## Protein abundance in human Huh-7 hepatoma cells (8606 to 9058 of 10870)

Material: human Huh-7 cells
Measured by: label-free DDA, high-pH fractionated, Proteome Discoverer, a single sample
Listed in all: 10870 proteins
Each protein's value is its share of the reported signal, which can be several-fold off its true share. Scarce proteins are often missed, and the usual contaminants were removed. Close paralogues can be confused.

Zinc transporter ZIP5 (SLC39A5)	1.3 ppm
Uncharacterized protein C5orf34 (C5orf34)	1.3 ppm
Endoribonuclease YbeY (YBEY)	1.3 ppm
Anaphase-promoting complex subunit 10 (ANAPC10)	1.3 ppm
Zinc finger protein 587 (ZNF587)	1.3 ppm
Neuronal membrane glycoprotein M6-a (GPM6A)	1.3 ppm
Protein prune homolog 2 (PRUNE2)	1.3 ppm
RNA-binding protein 20 (RBM20)	1.3 ppm
Centrosomal protein of 95 kDa (CEP95)	1.3 ppm
Ceramide synthase 1 (CERS1)	1.3 ppm
Oxysterols receptor LXR-beta (NR1H2)	1.3 ppm
SH2 domain-containing protein 3A (SH2D3A)	1.3 ppm
ATP-dependent DNA helicase PIF1 (PIF1)	1.3 ppm
Protein O-mannosyl-transferase TMTC4 (TMTC4)	1.3 ppm
Caveolae-associated protein 3 (CAVIN3)	1.3 ppm
UDP-sugar transporter protein SLC35A5 (SLC35A5)	1.3 ppm
Carboxypeptidase A4 (CPA4)	1.3 ppm
GPI alpha-1,2-mannosyltransferase 3 (PIGB)	1.3 ppm
Serum paraoxonase/arylesterase 1 (PON1)	1.3 ppm
Hepatocyte nuclear factor 6 (ONECUT1)	1.3 ppm
Probable methyltransferase-like protein 25 (METTL25)	1.3 ppm
Corticosteroid-binding globulin (SERPINA6)	1.3 ppm
Single Ig IL-1-related receptor (SIGIRR)	1.3 ppm
Cdc42 effector protein 2 (CDC42EP2)	1.3 ppm
Protein FAM221A (FAM221A)	1.3 ppm
Choline transporter-like protein 3 (SLC44A3)	1.3 ppm
DEP domain-containing protein 1A (DEPDC1)	1.3 ppm
Pleckstrin homology domain-containing family A member 3 (PLEKHA3)	1.3 ppm
Anoctamin-9 (ANO9)	1.3 ppm
Unconventional myosin-Ia (MYO1A)	1.3 ppm
PH domain leucine-rich repeat-containing protein phosphatase 2 (PHLPP2)	1.3 ppm
Transcription factor E2F6 (E2F6)	1.3 ppm
Transcription cofactor vestigial-like protein 4 (VGLL4)	1.3 ppm
NAD-dependent protein deacetylase sirtuin-3, mitochondrial (SIRT3)	1.3 ppm
Zinc finger protein 776 (ZNF776)	1.3 ppm
Carbohydrate sulfotransferase 12 (CHST12)	1.3 ppm
Nebulin (NEB)	1.3 ppm
Carboxy-terminal domain RNA polymerase II polypeptide A small phosphatase 2 (CTDSP2)	1.3 ppm
Storkhead-box protein 2 (STOX2)	1.3 ppm
Melanoma-associated antigen D1 (MAGED1)	1.3 ppm
Serine-rich coiled-coil domain-containing protein 2 (CCSER2)	1.3 ppm
Rhotekin-2 (RTKN2)	1.3 ppm
Palmitoyltransferase ZDHHC4 (ZDHHC4)	1.3 ppm
Inhibitor of growth protein 1 (ING1)	1.3 ppm
Ankyrin repeat and LEM domain-containing protein 1 (ANKLE1)	1.3 ppm
Translocating chain-associated membrane protein 2 (TRAM2)	1.3 ppm
EH domain-containing protein 3 (EHD3)	1.3 ppm
Diamine oxidase [copper-containing] (AOC1)	1.3 ppm
Transcription regulator protein BACH2 (BACH2)	1.3 ppm
TP53-regulated inhibitor of apoptosis 1 (TRIAP1)	1.3 ppm
Meckelin (TMEM67)	1.3 ppm
Serine/threonine-protein kinase PAK 5 (PAK5)	1.3 ppm
B-cell CLL/lymphoma 7 protein family member B (BCL7B)	1.3 ppm
GTP-binding protein Rit1 (RIT1)	1.3 ppm
Zinc finger protein 1 homolog (ZFP1)	1.3 ppm
G protein pathway suppressor 2 (GPS2)	1.3 ppm
Transmembrane protein 51 (TMEM51)	1.3 ppm
Very long chain fatty acid elongase 5 (ELOVL5)	1.3 ppm
Prostaglandin G/H synthase 2 (PTGS2)	1.3 ppm
Disco-interacting protein 2 homolog C (DIP2C)	1.3 ppm
Coiled-coil domain-containing protein 71L (CCDC71L)	1.3 ppm
Cytochrome c oxidase assembly protein COX19 (COX19)	1.3 ppm
Solute carrier family 25 member 16 (SLC25A16)	1.3 ppm
Mitogen-activated protein kinase kinase kinase 21 (MAP3K21)	1.3 ppm
Mesoderm induction early response protein 3 (MIER3)	1.3 ppm
Kelch-like protein 15 (KLHL15)	1.3 ppm
Protein FAM204A (FAM204A)	1.3 ppm
Interferon alpha/beta receptor 2 (IFNAR2)	1.3 ppm
PR domain zinc finger protein 15 (PRDM15)	1.3 ppm
Aromatase (CYP19A1)	1.3 ppm
Protein kinase C and casein kinase substrate in neurons protein 1 (PACSIN1)	1.3 ppm
Zinc finger E-box-binding homeobox 2 (ZEB2)	1.3 ppm
MAP7 domain-containing protein 2 (MAP7D2)	1.3 ppm
Serine/threonine-protein kinase WNK4 (WNK4)	1.3 ppm
Interleukin-10 receptor subunit beta (IL10RB)	1.3 ppm
4-hydroxyphenylpyruvate dioxygenase-like protein (HPDL)	1.3 ppm
Zinc finger MYND domain-containing protein 19 (ZMYND19)	1.3 ppm
Mitochondrial inner membrane protease subunit 2 (IMMP2L)	1.3 ppm
Protein SHQ1 homolog (SHQ1)	1.3 ppm
IQCJ-SCHIP1 readthrough transcript protein (IQCJ-SCHIP1)	1.3 ppm
Alkaline phosphatase, placental type (ALPP)	1.3 ppm
Cysteine-rich hydrophobic domain-containing protein 1 (CHIC1)	1.3 ppm
Fatty acid 2-hydroxylase (FA2H)	1.3 ppm
Tissue factor pathway inhibitor (TFPI)	1.3 ppm
Sulfotransferase 2B1 (SULT2B1)	1.3 ppm
Urokinase plasminogen activator surface receptor (PLAUR)	1.3 ppm
Cyclin-dependent kinase 11B (CDK11B)	1.3 ppm
HLA class II histocompatibility antigen, DR alpha chain (HLA-DRA)	1.3 ppm
Golgin subfamily A member 8A (GOLGA8A)	1.3 ppm
BCL11 transcription factor A (BCL11A)	1.3 ppm
Kelch-like protein 8 (KLHL8)	1.3 ppm
Uncharacterized protein C9orf40 (C9orf40)	1.3 ppm
Pecanex-like protein 1 (PCNX1)	1.3 ppm
TRAF-interacting protein with FHA domain-containing protein A (TIFA)	1.3 ppm
Mesothelin (MSLN)	1.2 ppm
Insulin-like growth factor-binding protein 3 receptor (TMEM219)	1.2 ppm
Zinc finger protein PLAGL2 (PLAGL2)	1.2 ppm
NF-kappa-B inhibitor alpha (NFKBIA)	1.2 ppm
Protein lin-52 homolog (LIN52)	1.2 ppm
Cellular retinoic acid-binding protein 1 (CRABP1)	1.2 ppm
Zinc finger protein 7 (ZNF7)	1.2 ppm
Putative ATP-dependent DNA helicase DDX12 (DDX12P)	1.2 ppm
Mitoferrin-2 (SLC25A28)	1.2 ppm
Zinc finger and SCAN domain-containing protein 16 (ZSCAN16)	1.2 ppm
AP-1 complex subunit sigma-3 (AP1S3)	1.2 ppm
ADP-ribosylhydrolase ARH1 (ADPRH)	1.2 ppm
Transcription factor Sp2 (SP2)	1.2 ppm
Cyclic AMP-responsive element-binding protein 3-like protein 1 (CREB3L1)	1.2 ppm
Zinc finger protein 45 (ZNF45)	1.2 ppm
Transmembrane and coiled-coil domain-containing protein 4 (TMCO4)	1.2 ppm
Polypeptide N-acetylgalactosaminyltransferase 6 (GALNT6)	1.2 ppm
Ankyrin repeat and SOCS box protein 7 (ASB7)	1.2 ppm
F-box only protein 17 (FBXO17)	1.2 ppm
Zinc finger protein 625 (ZNF625)	1.2 ppm
Transcription factor SOX-4 (SOX4)	1.2 ppm
Sodium/hydrogen exchanger 8 (SLC9A8)	1.2 ppm
Zinc finger protein 92 (ZNF92)	1.2 ppm
Laminin subunit alpha-3 (LAMA3)	1.2 ppm
Tripartite motif-containing protein 59 (TRIM59)	1.2 ppm
DNA polymerase kappa (POLK)	1.2 ppm
Zinc finger protein 711 (ZNF711)	1.2 ppm
Regulatory factor X-associated protein (RFXAP)	1.2 ppm
Pleckstrin homology domain-containing family D member 1 (PLEKHD1)	1.2 ppm
Thioredoxin domain-containing protein 15 (TXNDC15)	1.2 ppm
F-box only protein 6 (FBXO6)	1.2 ppm
Kelch-like protein 9 (KLHL9)	1.2 ppm
Protein FAM200C (FAM200C)	1.2 ppm
Grainyhead-like protein 1 homolog (GRHL1)	1.2 ppm
Arylsulfatase K (ARSK)	1.2 ppm
Zinc finger protein 791 (ZNF791)	1.2 ppm
Neutral ceramidase (ASAH2)	1.2 ppm
Histone acetyltransferase KAT6B (KAT6B)	1.2 ppm
Histone H3-like centromeric protein A (CENPA)	1.2 ppm
NPC1-like intracellular cholesterol transporter 1 (NPC1L1)	1.2 ppm
Alcohol dehydrogenase 1C (ADH1C)	1.2 ppm
Ataxin-7 (ATXN7)	1.2 ppm
Beta-galactosidase-1-like protein 2 (GLB1L2)	1.2 ppm
Major prion protein (PRNP)	1.2 ppm
BICD family-like cargo adapter 2 (BICDL2)	1.2 ppm
Cyclin-dependent kinase 4 inhibitor D (CDKN2D)	1.2 ppm
Folliculin-interacting protein 2 (FNIP2)	1.2 ppm
Ubiquitin-conjugating enzyme E2 Q2 (UBE2Q2)	1.2 ppm
Neuronal pentraxin-1 (NPTX1)	1.2 ppm
Death effector domain-containing protein (DEDD)	1.2 ppm
Cytochrome P450 2J2 (CYP2J2)	1.2 ppm
Espin (ESPN)	1.2 ppm
Transient receptor potential cation channel subfamily V member 4 (TRPV4)	1.2 ppm
BTB/POZ domain-containing protein 9 (BTBD9)	1.2 ppm
Chromosome transmission fidelity protein 8 homolog (CHTF8)	1.2 ppm
Keratin, type I cytoskeletal 20 (KRT20)	1.2 ppm
Protein FAM219A (FAM219A)	1.2 ppm
Tripartite motif-containing protein 44 (TRIM44)	1.2 ppm
ADP-ribosylation factor-like protein 5A (ARL5A)	1.2 ppm
Stonin-1 (STON1)	1.2 ppm
2-hydroxyacylsphingosine 1-beta-galactosyltransferase (UGT8)	1.2 ppm
Zinc finger protein 655 (ZNF655)	1.2 ppm
Differentially expressed in FDCP 8 homolog (DEF8)	1.2 ppm
tRNA (adenine(37)-N6)-methyltransferase (TRMO)	1.2 ppm
Zinc finger protein 518A (ZNF518A)	1.2 ppm
Retinaldehyde-binding protein 1 (RLBP1)	1.2 ppm
Coiled-coil domain-containing protein 106 (CCDC106)	1.2 ppm
Glycogen phosphorylase, muscle form (PYGM)	1.2 ppm
Succinyl-CoA:glutarate CoA-transferase (SUGCT)	1.2 ppm
Radical S-adenosyl methionine domain-containing protein 1, mitochondrial (RSAD1)	1.2 ppm
Serine/threonine-protein kinase 33 (STK33)	1.2 ppm
Nuclear transcription factor Y subunit beta (NFYB)	1.2 ppm
Zinc finger and BTB domain-containing protein 18 (ZBTB18)	1.2 ppm
Queuosine-tRNA galactosyltransferase (B3GNTL1)	1.2 ppm
Collagen alpha-1(XXVI) chain (COL26A1)	1.2 ppm
Cytoplasmic dynein 2 intermediate chain 1 (DYNC2I1)	1.2 ppm
BarH-like 2 homeobox protein (BARHL2)	1.2 ppm
ELAV-like protein 2 (ELAVL2)	1.2 ppm
RING finger protein 141 (RNF141)	1.2 ppm
Synaptotagmin-like protein 5 (SYTL5)	1.1 ppm
Progestin and adipoQ receptor family member 3 (PAQR3)	1.1 ppm
Hepatocyte nuclear factor 3-gamma (FOXA3)	1.1 ppm
Divergent protein kinase domain 1B (DIPK1B)	1.1 ppm
Protein EURL homolog (EURL)	1.1 ppm
Class E basic helix-loop-helix protein 41 (BHLHE41)	1.1 ppm
Beta-sarcoglycan (SGCB)	1.1 ppm
Rho guanine nucleotide exchange factor 37 (ARHGEF37)	1.1 ppm
Dual specificity protein kinase CLK4 (CLK4)	1.1 ppm
Dedicator of cytokinesis protein 2 (DOCK2)	1.1 ppm
F-box only protein 46 (FBXO46)	1.1 ppm
Zinc finger protein GLI2 (GLI2)	1.1 ppm
E3 ubiquitin-protein ligase RNF6 (RNF6)	1.1 ppm
E3 ubiquitin-protein ligase ZNRF1 (ZNRF1)	1.1 ppm
Gamma-glutamylaminecyclotransferase (GGACT)	1.1 ppm
cGMP-dependent protein kinase 1 (PRKG1)	1.1 ppm
Protein FAM234B (FAM234B)	1.1 ppm
Centrosomal AT-AC splicing factor (CENATAC)	1.1 ppm
Glutathione S-transferase theta-2B (GSTT2B)	1.1 ppm
Zinc finger protein 567 (ZNF567)	1.1 ppm
BBSome complex member BBS7 (BBS7)	1.1 ppm
Calcium release-activated calcium channel protein 1 (ORAI1)	1.1 ppm
SOSS complex subunit C (INIP)	1.1 ppm
Membrane-associated phosphatidylinositol transfer protein 2 (PITPNM2)	1.1 ppm
P antigen family member 1 (PAGE1)	1.1 ppm
UPF0606 protein KIAA1549L (KIAA1549L)	1.1 ppm
ETS homologous factor (EHF)	1.1 ppm
Transcription factor MafK (MAFK)	1.1 ppm
High affinity cGMP-specific 3',5'-cyclic phosphodiesterase 9A (PDE9A)	1.1 ppm
Mothers against decapentaplegic homolog 7 (SMAD7)	1.1 ppm
Gamma-secretase subunit APH-1A (APH1A)	1.1 ppm
Transmembrane protein 161B (TMEM161B)	1.1 ppm
Mitochondrial import inner membrane translocase subunit Tim17-A (TIMM17A)	1.1 ppm
G1/S-specific cyclin-D3 (CCND3)	1.1 ppm
Tumor necrosis factor alpha-induced protein 8-like protein 3 (TNFAIP8L3)	1.1 ppm
Mitotic-spindle organizing protein 2A (MZT2A)	1.1 ppm
PHD finger protein 21A (PHF21A)	1.1 ppm
Protein LIAT1 (LIAT1)	1.1 ppm
Zinc finger protein 613 (ZNF613)	1.1 ppm
Ras GTPase-activating protein 4B (RASA4B)	1.1 ppm
Glucose-fructose oxidoreductase domain-containing protein 1 (GFOD1)	1.1 ppm
Armadillo repeat-containing X-linked protein 2 (ARMCX2)	1.1 ppm
Ectonucleotide pyrophosphatase/phosphodiesterase family member 3 (ENPP3)	1.1 ppm
Forkhead box protein B1 (FOXB1)	1.1 ppm
Cysteine-rich protein 1 (CRIP1)	1.1 ppm
Ubiquitin carboxyl-terminal hydrolase 45 (USP45)	1.1 ppm
Transmembrane channel-like protein 6 (TMC6)	1.1 ppm
Essential MCU regulator, mitochondrial (SMDT1)	1.1 ppm
Pleckstrin homology domain-containing family B member 1 (PLEKHB1)	1.1 ppm
Endosomal/lysosomal proton channel TMEM175 (TMEM175)	1.1 ppm
Nuclear receptor-binding protein 2 (NRBP2)	1.1 ppm
Solute carrier family 4 member 11 (SLC4A11)	1.1 ppm
Cadherin-3 (CDH3)	1.1 ppm
Paralemmin-1 (PALM)	1.1 ppm
Protein kinase C zeta type (PRKCZ)	1.1 ppm
Protein CREG1 (CREG1)	1.1 ppm
Lipoyl amidotransferase LIPT1, mitochondrial (LIPT1)	1.1 ppm
Polyhomeotic-like protein 1 (PHC1)	1.1 ppm
Solute carrier family 25 member 36 (SLC25A36)	1.1 ppm
FERM domain-containing protein 5 (FRMD5)	1.1 ppm
Mitogen-activated protein kinase-binding protein 1 (MAPKBP1)	1.1 ppm
Ribitol-5-phosphate transferase FKTN (FKTN)	1.1 ppm
Proline-rich protein 36 (PRR36)	1.1 ppm
Dolichol kinase (DOLK)	1.1 ppm
Dysbindin domain-containing protein 1 (DBNDD1)	1.1 ppm
Forkhead box protein C1 (FOXC1)	1.1 ppm
Centrosomal protein of 120 kDa (CEP120)	1.1 ppm
Zinc finger protein 700 (ZNF700)	1.1 ppm
Endonuclease 8-like 3 (NEIL3)	1.1 ppm
E3 ubiquitin-protein ligase TRIM34 (TRIM34)	1.1 ppm
Centrosomal protein of 72 kDa (CEP72)	1.1 ppm
RANBP2-like and GRIP domain-containing protein 2 (RGPD2)	1.1 ppm
SH3 domain-binding protein 5 (SH3BP5)	1.1 ppm
E3 ubiquitin-protein ligase MARCHF8 (MARCHF8)	1.1 ppm
Peroxisomal targeting signal 2 receptor (PEX7)	1.1 ppm
Protein DGCR6 (DGCR6)	1.1 ppm
Metal cation symporter ZIP8 (SLC39A8)	1.1 ppm
Adenosine receptor A2b (ADORA2B)	1.1 ppm
Alanine--glyoxylate aminotransferase 2, mitochondrial (AGXT2)	1.1 ppm
Insulin gene enhancer protein ISL-2 (ISL2)	1.1 ppm
Growth arrest-specific protein 6 (GAS6)	1.1 ppm
Protein N-lysine methyltransferase METTL21A (METTL21A)	1.1 ppm
Protein phosphatase 1D (PPM1D)	1.1 ppm
C-C chemokine receptor type 6 (CCR6)	1.1 ppm
Angiotensin-converting enzyme 2 (ACE2)	1.1 ppm
Protein FAM161A (FAM161A)	1.1 ppm
Chloride intracellular channel protein 3 (CLIC3)	1.1 ppm
Zinc finger HIT domain-containing protein 1 (ZNHIT1)	1.1 ppm
E3 ubiquitin-protein ligase RNF19B (RNF19B)	1.1 ppm
Myocyte-specific enhancer factor 2A (MEF2A)	1.1 ppm
NUAK family SNF1-like kinase 1 (NUAK1)	1.1 ppm
Thyroid hormone receptor beta (THRB)	1.1 ppm
Diacylglycerol lipase-alpha (DAGLA)	1.1 ppm
WAS/WASL-interacting protein family member 3 (WIPF3)	1.1 ppm
Tubulin alpha-8 chain (TUBA8)	1.1 ppm
Phosphatidylinositol polyphosphate 5-phosphatase type IV (INPP5E)	1.1 ppm
Kazrin (KAZN)	1.1 ppm
RNA-binding E3 ubiquitin-protein ligase MEX3C (MEX3C)	1.1 ppm
BEN domain-containing protein 7 (BEND7)	1.1 ppm
Anaphase-promoting complex subunit 11 (ANAPC11)	1.1 ppm
Death-associated protein 1 (DAP)	1.1 ppm
BolA-like protein 1 (BOLA1)	1.1 ppm
Sodium channel modifier 1 (SCNM1)	1.1 ppm
Glycerol-3-phosphate acyltransferase 2, mitochondrial (GPAT2)	1.1 ppm
BLOC-1-related complex subunit 8 (BORCS8)	1.1 ppm
Striatin-interacting protein 2 (STRIP2)	1.1 ppm
TRPM8 channel-associated factor 2 (TCAF2)	1.1 ppm
U11/U12 small nuclear ribonucleoprotein 35 kDa protein (SNRNP35)	1.1 ppm
NADPH oxidase organizer 1 (NOXO1)	1.1 ppm
Homeobox protein Hox-A5 (HOXA5)	1.1 ppm
Serine/threonine-protein kinase 17B (STK17B)	1.1 ppm
Pterin-4-alpha-carbinolamine dehydratase 2 (PCBD2)	1.1 ppm
TSC22 domain family protein 1 (TSC22D1)	1 ppm
E3 ubiquitin-protein ligase CBL-C (CBLC)	1 ppm
Transmembrane protein 104 (TMEM104)	1 ppm
DNA-binding protein inhibitor ID-4 (ID4)	1 ppm
GDNF family receptor alpha-1 (GFRA1)	1 ppm
Run domain Beclin-1-interacting and cysteine-rich domain-containing protein (RUBCN)	1 ppm
Mitogen-activated protein kinase kinase kinase 12 (MAP3K12)	1 ppm
Forkhead box protein C2 (FOXC2)	1 ppm
Ubiquitin-like-conjugating enzyme ATG10 (ATG10)	1 ppm
E3 ubiquitin-protein ligase TRIM65 (TRIM65)	1 ppm
PRELI domain containing protein 3B (PRELID3B)	1 ppm
Katanin-interacting protein (KATNIP)	1 ppm
Hyccin 2 (HYCC2)	1 ppm
Aprataxin and PNK-like factor (APLF)	1 ppm
Doublecortin domain-containing protein 2 (DCDC2)	1 ppm
Tyrosine-protein kinase RYK (RYK)	1 ppm
Cadherin EGF LAG seven-pass G-type receptor 2 (CELSR2)	1 ppm
Cyclin-dependent kinase inhibitor 1B (CDKN1B)	1 ppm
CST complex subunit CTC1 (CTC1)	1 ppm
Protocadherin beta-8 (PCDHB8)	1 ppm
Sushi domain-containing protein 6 (SUSD6)	1 ppm
BTB/POZ domain-containing protein KCTD14 (KCTD14)	1 ppm
G patch domain-containing protein 3 (GPATCH3)	1 ppm
Fanconi anemia group F protein (FANCF)	1 ppm
Peroxisomal succinyl-coenzyme A thioesterase (ACOT4)	1 ppm
Polypeptide N-acetylgalactosaminyltransferase 13 (GALNT13)	1 ppm
Centrosomal protein of 162 kDa (CEP162)	1 ppm
Lateral signaling target protein 2 homolog (ZFYVE28)	1 ppm
Monoacylglycerol lipase ABHD2 (ABHD2)	1 ppm
Tumor necrosis factor receptor superfamily member 16 (NGFR)	1 ppm
Disks large homolog 2 (DLG2)	1 ppm
Contactin-1 (CNTN1)	1 ppm
Cell growth regulator with RING finger domain protein 1 (CGRRF1)	1 ppm
tRNA-dihydrouridine(20a/20b) synthase [NAD(P)+]-like (DUS4L)	1 ppm
Peroxiredoxin-like 2C (PRXL2C)	1 ppm
Ral guanine nucleotide dissociation stimulator-like 1 (RGL1)	1 ppm
SET domain-containing protein 9 (SETD9)	1 ppm
Probable imidazolonepropionase (AMDHD1)	1 ppm
Solute carrier family 25 member 35 (SLC25A35)	1 ppm
Suppressor of tumorigenicity 14 protein (ST14)	1 ppm
Protein tyrosine phosphatase domain-containing protein 1 (PTPDC1)	1 ppm
Autism susceptibility gene 2 protein (AUTS2)	1 ppm
Shieldin complex subunit 2 (SHLD2)	1 ppm
Spermine oxidase (SMOX)	1 ppm
Nuclear receptor subfamily 6 group A member 1 (NR6A1)	1 ppm
Speckle-type POZ protein-like (SPOPL)	1 ppm
Pleckstrin homology domain-containing family O member 1 (PLEKHO1)	1 ppm
Protein FAM13B (FAM13B)	1 ppm
Dynein axonemal assembly factor 9 (DNAAF9)	1 ppm
Zinc finger protein Helios (IKZF2)	1 ppm
Nitric oxide synthase 3 (NOS3)	1 ppm
Leucine-rich repeats and immunoglobulin-like domains protein 1 (LRIG1)	1 ppm
Dol-P-Man:Man(7)GlcNAc(2)-PP-Dol alpha-1,6-mannosyltransferase (ALG12)	1 ppm
Putative heat shock protein HSP 90-alpha A4 (HSP90AA4P)	1 ppm
Adhesion G-protein coupled receptor F1 (ADGRF1)	1 ppm
Coiled-coil domain-containing protein 152 (CCDC152)	1 ppm
N-acetylglutamate synthase, mitochondrial (NAGS)	1 ppm
Filamin-A-interacting protein 1 (FILIP1)	1 ppm
Adenine nucleotide translocase lysine N-methyltransferase (ANTKMT)	0.99 ppm
Protein FAM219B (FAM219B)	0.99 ppm
Serine/threonine-protein kinase 36 (STK36)	0.99 ppm
Potassium/sodium hyperpolarization-activated cyclic nucleotide-gated channel 4 (HCN4)	0.99 ppm
Angiopoietin-related protein 2 (ANGPTL2)	0.99 ppm
Membrane progestin receptor epsilon (PAQR9)	0.99 ppm
Small integral membrane protein 8 (SMIM8)	0.99 ppm
Zinc finger and SCAN domain-containing protein 26 (ZSCAN26)	0.99 ppm
ETS translocation variant 4 (ETV4)	0.99 ppm
Phospholipid-transporting ATPase VA (ATP10A)	0.98 ppm
Glycerol-3-phosphate dehydrogenase [NAD(+)], cytoplasmic (GPD1)	0.98 ppm
Zinc finger protein 483 (ZNF483)	0.98 ppm
Claudin-3 (CLDN3)	0.98 ppm
LysM and putative peptidoglycan-binding domain-containing protein 1 (LYSMD1)	0.98 ppm
Serine/threonine-protein kinase WNK3 (WNK3)	0.98 ppm
Zinc phosphodiesterase ELAC protein 1 (ELAC1)	0.98 ppm
Beta-taxilin (TXLNB)	0.98 ppm
Necdin (NDN)	0.98 ppm
PI-PLC X domain-containing protein 3 (PLCXD3)	0.98 ppm
G patch domain-containing protein 2-like (GPATCH2L)	0.97 ppm
Zinc finger protein 212 (ZNF212)	0.97 ppm
Zinc finger protein 688 (ZNF688)	0.97 ppm
Dual specificity protein phosphatase 5 (DUSP5)	0.97 ppm
E3 ubiquitin-protein ligase TM129 (TMEM129)	0.97 ppm
FRAS1-related extracellular matrix protein 2 (FREM2)	0.97 ppm
Zinc finger protein 395 (ZNF395)	0.97 ppm
Rho guanine nucleotide exchange factor 6 (ARHGEF6)	0.97 ppm
Leucine repeat adapter protein 25 (FAM89B)	0.97 ppm
DEP domain-containing mTOR-interacting protein (DEPTOR)	0.97 ppm
Major facilitator superfamily domain-containing protein 3 (MFSD3)	0.97 ppm
Proheparin-binding EGF-like growth factor (HBEGF)	0.96 ppm
Coagulation factor VII (F7)	0.96 ppm
Zinc finger protein ZXDC (ZXDC)	0.96 ppm
Zinc finger protein 160 (ZNF160)	0.96 ppm
5'-AMP-activated protein kinase subunit gamma-2 (PRKAG2)	0.96 ppm
Zinc finger protein 485 (ZNF485)	0.96 ppm
Dimethylglycine dehydrogenase, mitochondrial (DMGDH)	0.96 ppm
Polycomb protein SCMH1 (SCMH1)	0.96 ppm
Sorting nexin-21 (SNX21)	0.96 ppm
Myeloid leukemia factor 1 (MLF1)	0.95 ppm
Palmitoyltransferase ZDHHC14 (ZDHHC14)	0.95 ppm
Talin rod domain-containing protein 1 (TLNRD1)	0.95 ppm
PTB-containing, cubilin and LRP1-interacting protein (PID1)	0.95 ppm
TATA box-binding protein-associated factor RNA polymerase I subunit D (TAF1D)	0.95 ppm
Small G protein signaling modulator 3 (SGSM3)	0.95 ppm
Tissue factor (F3)	0.95 ppm
Uncharacterized protein MISP3 (MISP3)	0.95 ppm
Centrosomal protein of 104 kDa (CEP104)	0.95 ppm
Partner and localizer of BRCA2 (PALB2)	0.95 ppm
Testis-specific Y-encoded-like protein 2 (TSPYL2)	0.95 ppm
Protein FAM184A (FAM184A)	0.95 ppm
G2/M phase-specific E3 ubiquitin-protein ligase (G2E3)	0.95 ppm
Protein phosphatase 1 regulatory subunit 15B (PPP1R15B)	0.94 ppm
Leukocyte receptor cluster member 9 (LENG9)	0.94 ppm
Myelin-associated neurite-outgrowth inhibitor (FAM168B)	0.94 ppm
Zinc finger protein 64 (ZFP64)	0.94 ppm
Ankyrin repeat domain-containing protein 12 (ANKRD12)	0.94 ppm
KATNB1-like protein 1 (KATNBL1)	0.94 ppm
Solute carrier family 22 member 23 (SLC22A23)	0.94 ppm
[Pyruvate dehydrogenase [acetyl-transferring]]-phosphatase 2, mitochondrial (PDP2)	0.94 ppm
Protein FAM89A (FAM89A)	0.94 ppm
Ubiquitin carboxyl-terminal hydrolase 31 (USP31)	0.94 ppm
Semaphorin-3C (SEMA3C)	0.94 ppm
Teneurin-2 (TENM2)	0.94 ppm
Protein FAM210B, mitochondrial (FAM210B)	0.94 ppm
Prolyl hydroxylase EGLN2 (EGLN2)	0.94 ppm
Transmembrane protein 120B (TMEM120B)	0.93 ppm
Tetraspanin-9 (TSPAN9)	0.93 ppm
Protein phosphatase Mn(2+)-dependent 1K (PPM1K)	0.93 ppm
Forkhead box protein P2 (FOXP2)	0.93 ppm
Major facilitator superfamily domain-containing protein 12 (MFSD12)	0.93 ppm
Kinesin-like protein KIF3C (KIF3C)	0.92 ppm
Peroxisomal membrane protein 4 (PXMP4)	0.92 ppm
Zinc finger protein 82 homolog (ZFP82)	0.92 ppm
Large ribosomal subunit protein bL36m (MRPL36)	0.92 ppm
E3 ubiquitin-protein ligase TRIM9 (TRIM9)	0.92 ppm
Vasculin (GPBP1)	0.92 ppm
Nuclear factor of activated T-cells, cytoplasmic 1 (NFATC1)	0.92 ppm
Endothelial lipase (LIPG)	0.92 ppm
TPR and ankyrin repeat-containing protein 1 (TRANK1)	0.92 ppm
tRNA 2'-phosphotransferase 1 (TRPT1)	0.92 ppm
Zinc finger protein 165 (ZNF165)	0.92 ppm
Protein CEBPZOS (CEBPZOS)	0.92 ppm
Ribonuclease P protein subunit p14 (RPP14)	0.92 ppm
DNA cross-link repair 1A protein (DCLRE1A)	0.92 ppm
Zinc finger protein 551 (ZNF551)	0.91 ppm
Carbohydrate sulfotransferase 11 (CHST11)	0.91 ppm
Rho GTPase-activating protein SYDE2 (SYDE2)	0.91 ppm
Peroxisomal membrane protein PMP34 (SLC25A17)	0.91 ppm
Doublesex- and mab-3-related transcription factor A2 (DMRTA2)	0.91 ppm
Connector enhancer of kinase suppressor of ras 1 (CNKSR1)	0.91 ppm
Serine/threonine-protein kinase 40 (STK40)	0.91 ppm
E3 ubiquitin-protein ligase DZIP3 (DZIP3)	0.91 ppm
5-azacytidine-induced protein 2 (AZI2)	0.91 ppm
Centriolin (CNTRL)	0.91 ppm
Mitochondrial import receptor subunit TOM40B (TOMM40L)	0.91 ppm
Transcription factor SOX-21 (SOX21)	0.91 ppm
Putative Polycomb group protein ASXL3 (ASXL3)	0.91 ppm
Kelch-like protein 36 (KLHL36)	0.91 ppm
Protein sidekick-1 (SDK1)	0.9 ppm
Protein mono-ADP-ribosyltransferase PARP8 (PARP8)	0.9 ppm
Proprotein convertase subtilisin/kexin type 7 (PCSK7)	0.9 ppm
Solute carrier family 35 member G2 (SLC35G2)	0.9 ppm
Transmembrane protein 50A (TMEM50A)	0.9 ppm
Neuferricin (CYB5D2)	0.9 ppm
Transcription factor AP-2-alpha (TFAP2A)	0.9 ppm
Transcription factor Sp4 (SP4)	0.9 ppm
Outer dynein arm-docking complex subunit 2 (ODAD2)	0.9 ppm
Zinc finger protein 518B (ZNF518B)	0.9 ppm
Acyl-coenzyme A synthetase ACSM2B, mitochondrial (ACSM2B)	0.9 ppm